CPSF (Cleavage and polyadenylation specific factor), subunit A, putative (PF3D7_0317700) in Plasmodium falciparum

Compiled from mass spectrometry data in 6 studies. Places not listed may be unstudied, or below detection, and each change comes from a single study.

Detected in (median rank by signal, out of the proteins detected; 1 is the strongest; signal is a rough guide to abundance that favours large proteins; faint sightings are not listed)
- gametocytes	no. 780 of 4300 (1 study)
- cultured cells	no. 1300 of 3800 (2 studies, 660 to 1900)
- stage V gametocytes	no. 1400 of 2300 (1 study)
- asexual blood stage (Plasmodium falciparum with Homo sapiens)	no. 3300 of 5900 (1 study)

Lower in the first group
- asexual blood-stage Plasmodium falciparum 3D7 RBX1-HA DiCre parasites; rapamycin-induced RBX1 knockout vs DMSO, harvested at 44 h: 1.7x (n=5)

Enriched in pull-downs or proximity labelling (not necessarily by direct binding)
- streptavidin pull-downs from Plasmodium falciparum PfPhIL1-BirA-GFP blood-stage parasites vs streptavidin pull-downs from Plasmodium falciparum 3D7 blood-stage parasites; PhIL1-BirA-GFP with biotin vs wild-type 3D7 with biotin: 2.2x (n=2)
- streptavidin pull-downs from schizont-stage Plasmodium falciparum NF54 parasites cultured in human erythrocytes; PfSAMS-GFP-BirA pull-down vs wild-type NF54 control pull-down: quantified only in PfSAMS BioID (n=3)